# Gallus gallus ESD, S-formylglutathione hydrolase

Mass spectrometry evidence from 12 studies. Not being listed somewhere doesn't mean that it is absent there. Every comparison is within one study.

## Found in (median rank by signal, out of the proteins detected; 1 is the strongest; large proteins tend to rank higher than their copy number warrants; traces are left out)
• liver	#300 of 3300 (2 studies, 270 to 330)
• chondrogenic micromass culture	#440 of 5900 (1 study)
• brain	#470 of 6300 (1 study)
• bursa of Fabricius (Gallus gallus with Reticuloendotheliosis virus)	#610 of 5600 (1 study)
• embryonic fibroblasts	#480 of 2300 (1 study)
• skeletal muscle	#340 of 1000 (1 study)
• breast muscle	#380 of 1300 (1 study)
• DT40 cells	#920 of 5100 (2 studies, 790 to 1000)
• midbrain	#1300 of 5800 (1 study)

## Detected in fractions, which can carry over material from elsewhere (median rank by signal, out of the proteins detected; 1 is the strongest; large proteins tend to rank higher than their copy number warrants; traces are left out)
• pectoralis major muscle, sarcoplasmic reticulum	#400 of 1700 (1 study)
• DT40 cells, chromatin	#1200 of 5700 (1 study)

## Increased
• day 6 vs day 1 of chondrogenic culture [chondrogenic micromass cultures from chicken embryonic limb bud chondroprogenitor cells]: 1.8× (n=3)

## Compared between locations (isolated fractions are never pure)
• migrasomes (collagen) vs cell body [Gallus gallus embryo cells]: 1.3× lower (n=3)